Title: Schizosaccharomyces pombe win1 – MAP kinase kinase kinase win1

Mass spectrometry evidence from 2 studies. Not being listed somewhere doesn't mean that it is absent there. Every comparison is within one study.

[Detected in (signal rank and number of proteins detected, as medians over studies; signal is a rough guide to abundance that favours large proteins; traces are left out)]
- cultured cells; #980 of 3600 (1 study)

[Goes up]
- phosphate-free medium for 8 h vs before starvation, in Schizosaccharomyces pombe whole-cell lysates: 1.5x
- phosphate-free medium for 12 h vs before starvation, in Schizosaccharomyces pombe whole-cell lysates: 1.8x
- phosphate-free medium for 24 h vs before starvation, in Schizosaccharomyces pombe whole-cell lysates: 1.8x